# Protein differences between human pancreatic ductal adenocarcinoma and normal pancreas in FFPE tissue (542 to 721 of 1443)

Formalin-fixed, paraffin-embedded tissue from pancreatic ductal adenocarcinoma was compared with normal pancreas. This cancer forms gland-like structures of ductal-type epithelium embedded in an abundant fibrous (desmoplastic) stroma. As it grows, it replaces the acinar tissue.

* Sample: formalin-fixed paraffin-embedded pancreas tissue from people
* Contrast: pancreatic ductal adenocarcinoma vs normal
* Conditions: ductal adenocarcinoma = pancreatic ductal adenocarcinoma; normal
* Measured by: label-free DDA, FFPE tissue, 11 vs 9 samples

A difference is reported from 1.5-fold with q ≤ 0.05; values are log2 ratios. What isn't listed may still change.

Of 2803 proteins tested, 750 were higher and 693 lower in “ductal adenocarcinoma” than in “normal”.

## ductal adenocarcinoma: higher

| Gene | Protein | Log2 ratio |
| --- | --- | --- |
| CAP1 | Adenylyl cyclase-associated protein 1 | +1.8 |
| SUMO2/SUMO4/SUMO3 | Small ubiquitin-related modifier 2 | +1.8 |
| NDUFB5 | NADH dehydrogenase [ubiquinone] 1 beta subcomplex subunit 5, mitochondrial | +1.8 |
| HLA-C | HLA class I histocompatibility antigen, C alpha chain | +1.8 |
| PSMB8 | Proteasome subunit beta type-8 | +1.8 |
| CAPS | Calcyphosin | +1.8 |
| GGH | Gamma-glutamyl hydrolase | +1.7 |
| STOM | Stomatin | +1.7 |
| TSPO | Translocator protein | +1.7 |
| MYH9 | Myosin-9 | +1.7 |
| CTSS | Cathepsin S | +1.7 |
| AHSG | Alpha-2-HS-glycoprotein | +1.7 |
| CTSZ | Cathepsin Z | +1.7 |
| GIMAP1 | GTPase IMAP family member 1 | +1.7 |
| CAVIN3 | Caveolae-associated protein 3 | +1.7 |
| B2M | Beta-2-microglobulin | +1.7 |
| RAB25 | Ras-related protein Rab-25 | +1.7 |
| DDX21 | Nucleolar RNA helicase 2 | +1.7 |
| CRIP1 | Cysteine-rich protein 1 | +1.7 |
| C5 | Complement C5 | +1.7 |
| CSRP1 | Cysteine and glycine-rich protein 1 | +1.7 |
| PSMB9 | Proteasome subunit beta type-9 | +1.7 |
| NAGLU | Alpha-N-acetylglucosaminidase | +1.7 |
| TUBB | Tubulin beta chain | +1.7 |
| NSUN2 | RNA cytosine C(5)-methyltransferase NSUN2 | +1.7 |
| LXN | Latexin | +1.7 |
| ITGB1 | Integrin beta-1 | +1.7 |
| FLNB | Filamin-B | +1.7 |
| PLS1 | Plastin-1 | +1.6 |
| PLIN3 | Perilipin-3 | +1.6 |
| SERPINA1 | Alpha-1-antitrypsin | +1.6 |
| ORM1 | Alpha-1-acid glycoprotein 1 | +1.6 |
| P3H3 | Prolyl 3-hydroxylase 3 | +1.6 |
| DPYD | Dihydropyrimidine dehydrogenase [NADP(+)] | +1.6 |
| PLS3 | Plastin-3 | +1.6 |
| MYL6 | Myosin light polypeptide 6 | +1.6 |
| FBLN5 | Fibulin-5 | +1.6 |
| IGHG4 | Immunoglobulin heavy constant gamma 4 | +1.6 |
| CORO7 | Coronin-7 | +1.6 |
| RAC2 | Ras-related C3 botulinum toxin substrate 2 | +1.6 |
| FLII | Protein flightless-1 homolog | +1.6 |
| SERPINA3 | Alpha-1-antichymotrypsin | +1.6 |
| TLN1 | Talin-1 | +1.6 |
| TNS1 | TNS1 protein | +1.6 |
| ITPR2 | Inositol 1,4,5-trisphosphate-gated calcium channel ITPR2 | +1.6 |
| COL1A1 |  | +1.6 |
| HLA-DPB1 | HLA class II histocompatibility antigen, DP beta 1 chain | +1.6 |
| S100A10 | Protein S100-A10 | +1.6 |
| MYLK | Myosin light chain kinase, smooth muscle | +1.6 |
| MSN | Moesin | +1.6 |
| ADGRE5 | Adhesion G protein-coupled receptor E5 | +1.6 |
| PLXNB2 | Plexin-B2 | +1.6 |
| CAST | Calpastatin | +1.6 |
| APOD | Apolipoprotein D | +1.5 |
| GPX3 | Glutathione peroxidase 3 | +1.5 |
| A1BG | Alpha-1B-glycoprotein | +1.5 |
| YWHAZ | 14-3-3 protein zeta/delta | +1.5 |
| SFXN3 | Sideroflexin-3 | +1.5 |
| THY1 | Thy-1 membrane glycoprotein | +1.5 |
| ITPA | Inosine triphosphate pyrophosphatase | +1.5 |
| ORM2 | Alpha-1-acid glycoprotein 2 | +1.5 |
| FASN | Fatty acid synthase | +1.5 |
| ACSL5 | Long-chain-fatty-acid--CoA ligase 5 | +1.5 |
| RHOG | Rho-related GTP-binding protein RhoG | +1.5 |
| CHMP1B | Charged multivesicular body protein 1b | +1.5 |
| EHD1 | EH domain-containing protein 1 | +1.5 |
| C4B | Complement C4-B | +1.5 |
| B4E1B2 | Serotransferrin | +1.5 |
| SPATS2L | SPATS2-like protein | +1.5 |
| P4HA1 | Prolyl 4-hydroxylase subunit alpha-1 | +1.5 |
| FUCA1 | Tissue alpha-L-fucosidase | +1.5 |
| BASP1 | Brain acid soluble protein 1 | +1.5 |
| POTEE/POTEI | POTE ankyrin domain family member E | +1.5 |
| RCN1 | Reticulocalbin-1 | +1.5 |
| TF | Serotransferrin | +1.5 |
| OAT | Ornithine aminotransferase, mitochondrial | +1.5 |
| TOP1 | DNA topoisomerase 1 | +1.5 |
| UCHL1 | Ubiquitin carboxyl-terminal hydrolase isozyme L1 | +1.4 |
| FGA | Fibrinogen alpha chain | +1.4 |
| GPX1 | Glutathione peroxidase 1 | +1.4 |
| ERO1A | ERO1-like protein alpha | +1.4 |
| CGN | Cingulin | +1.4 |
| KIF13B | Kinesin-like protein KIF13B | +1.4 |
| CD163 | Scavenger receptor cysteine-rich type 1 protein M130 | +1.4 |
| CDC42BPB | Serine/threonine-protein kinase MRCK beta | +1.4 |
| WDR1 | WD repeat-containing protein 1 | +1.4 |
| SH3KBP1 | SH3 domain-containing kinase-binding protein 1 | +1.4 |
| UBXN1 | UBX domain-containing protein 1 | +1.4 |
| DKFZp686E23209 | Ig-like domain-containing protein | +1.4 |
| PARP4 | Protein mono-ADP-ribosyltransferase PARP4 | +1.4 |

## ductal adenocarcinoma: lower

| Gene | Description | Log2 ratio |
| --- | --- | --- |
| SORBS2 | Sorbin and SH3 domain-containing protein 2 | -1.6 |
| RPL35A | Large ribosomal subunit protein eL33 | -1.6 |
| RPS3 | Small ribosomal subunit protein uS3 | -1.6 |
| PTGFRN | Prostaglandin F2 receptor negative regulator | -1.6 |
| AUH | Methylglutaconyl-CoA hydratase, mitochondrial | -1.6 |
| RPL34 | Large ribosomal subunit protein eL34 | -1.6 |
| RPS12 | Small ribosomal subunit protein eS12 | -1.6 |
| HSD17B8 | (3R)-3-hydroxyacyl-CoA dehydrogenase | -1.6 |
| HSP90B1 | Endoplasmin | -1.6 |
| GSTM3 | Glutathione S-transferase Mu 3 | -1.6 |
| RPS2 | Small ribosomal subunit protein uS5 | -1.6 |
| RPS4X | Small ribosomal subunit protein eS4, X isoform | -1.6 |
| DDAH1 | N(G),N(G)-dimethylarginine dimethylaminohydrolase 1 | -1.6 |
| GFPT1 | Glutamine--fructose-6-phosphate aminotransferase [isomerizing] 1 | -1.6 |
| RPL30 | Large ribosomal subunit protein eL30 | -1.6 |
| BORCS6 | BLOC-1-related complex subunit 6 | -1.6 |
| RPL19 | Large ribosomal subunit protein eL19 | -1.6 |
| RPS26/RPS26P11 | Small ribosomal subunit protein eS26 | -1.6 |
| RPL35 | Large ribosomal subunit protein uL29 | -1.6 |
| MACROD1 | ADP-ribose glycohydrolase MACROD1 | -1.6 |
| NAXD | ATP-dependent (S)-NAD(P)H-hydrate dehydratase | -1.6 |
| RPS15A | Small ribosomal subunit protein uS8 | -1.6 |
| LMAN2 | Vesicular integral-membrane protein VIP36 | -1.6 |
| DNAJB11 | DnaJ homolog subfamily B member 11 | -1.6 |
| DNPH1 | 5-hydroxymethyl-dUMP N-hydrolase | -1.6 |
| SKIC2 | Superkiller complex protein 2 | -1.6 |
| RPL37A | Large ribosomal subunit protein eL43 | -1.6 |
| RPL11 | Large ribosomal subunit protein uL5 | -1.6 |
| PPP1R1B | Protein phosphatase 1 regulatory subunit 1B | -1.6 |
| LAMA2 | Laminin subunit alpha-2 | -1.6 |
| RPL24 | Large ribosomal subunit protein eL24 | -1.6 |
| RPS9 | Small ribosomal subunit protein uS4 | -1.6 |
| C11orf54 | Ester hydrolase C11orf54 | -1.6 |
| RPL14 | Large ribosomal subunit protein eL14 | -1.6 |
| RPS25 | Small ribosomal subunit protein eS25 | -1.6 |
| FUNDC2 | FUN14 domain-containing protein 2 | -1.5 |
| RPL13A/RPL13AP3 | Large ribosomal subunit protein uL13 | -1.5 |
| BCKDHB | 2-oxoisovalerate dehydrogenase subunit beta, mitochondrial | -1.5 |
| RPS14 | Small ribosomal subunit protein uS11 | -1.5 |
| ALDH5A1 | Succinate-semialdehyde dehydrogenase | -1.5 |
| RPS10 |  | -1.5 |
| TXNRD2 | thioredoxin-disulfide reductase (NADPH) | -1.5 |
| RPS5 | Small ribosomal subunit protein uS7 | -1.5 |
| RPS20 | Small ribosomal subunit protein uS10 | -1.5 |
| HSP90B2P | Putative endoplasmin-like protein | -1.5 |
| GMPPB | Mannose-1-phosphate guanylyltransferase catalytic subunit beta | -1.5 |
| ARFGEF2 | Brefeldin A-inhibited guanine nucleotide-exchange protein 2 | -1.5 |
| APOOL | MICOS complex subunit MIC27 | -1.5 |
| DDT/DDTL | D-dopachrome decarboxylase | -1.5 |
| TTC38 | Tetratricopeptide repeat protein 38 | -1.5 |
| PSMB5 | Proteasome subunit beta type-5 | -1.5 |
| RPS7 | Small ribosomal subunit protein eS7 | -1.5 |
| RPL18A | Large ribosomal subunit protein eL20 | -1.5 |
| ABHD10 | Palmitoyl-protein thioesterase ABHD10, mitochondrial | -1.5 |
| RPL22 | Large ribosomal subunit protein eL22 | -1.5 |
| RPLP2 | Large ribosomal subunit protein P2 | -1.5 |
| RPL5 | Large ribosomal subunit protein uL18 | -1.5 |
| ALDH18A1 | Delta-1-pyrroline-5-carboxylate synthase | -1.5 |
| RPL27 | Large ribosomal subunit protein eL27 | -1.5 |
| RPL10 | Large ribosomal subunit protein uL16 | -1.5 |
| PLPBP | Pyridoxal phosphate homeostasis protein | -1.5 |
| TPD52 | Tumor protein D52 | -1.5 |
| INS | Insulin | -1.5 |
| LARP1 | La-related protein 1 | -1.5 |
| TMEM205 | Transmembrane protein 205 | -1.5 |
| EML4 | Echinoderm microtubule-associated protein-like 4 | -1.5 |
| RPS16 | Small ribosomal subunit protein uS9 | -1.5 |
| PHPT1 | 14 kDa phosphohistidine phosphatase | -1.5 |
| RPS28 | Small ribosomal subunit protein eS28 | -1.5 |
| ALG1 | Chitobiosyldiphosphodolichol beta-mannosyltransferase | -1.5 |
| AARS1 | Alanine--tRNA ligase, cytoplasmic | -1.5 |
| CPQ | Carboxypeptidase Q | -1.5 |
| CCDC47 | PAT complex subunit CCDC47 | -1.5 |
| RPL12 | Large ribosomal subunit protein uL11 | -1.4 |
| STARD10 | START domain-containing protein 10 | -1.4 |
| RPL36 | Large ribosomal subunit protein eL36 | -1.4 |
| RPL28 | Large ribosomal subunit protein eL28 | -1.4 |
| RPS17 | Small ribosomal subunit protein eS17 | -1.4 |
| MAT2A | S-adenosylmethionine synthase isoform type-2 | -1.4 |
| AIFM1 | Apoptosis-inducing factor 1, mitochondrial | -1.4 |
| LDHB | L-lactate dehydrogenase B chain | -1.4 |
| ECHDC1 | Ethylmalonyl-CoA decarboxylase | -1.4 |
| PMM2 | Phosphomannomutase 2 | -1.4 |
| UFM1 | Ubiquitin-fold modifier 1 | -1.4 |
| UFC1 | Ubiquitin-fold modifier-conjugating enzyme 1 | -1.4 |
| RPL8 | Large ribosomal subunit protein uL2 | -1.4 |
| SPRYD4 | SPRY domain-containing protein 4 | -1.4 |
| CA2 | Carbonic anhydrase 2 | -1.4 |
| RPS19 | Small ribosomal subunit protein eS19 | -1.4 |
| SLC25A20 | Mitochondrial carnitine/acylcarnitine carrier protein | -1.4 |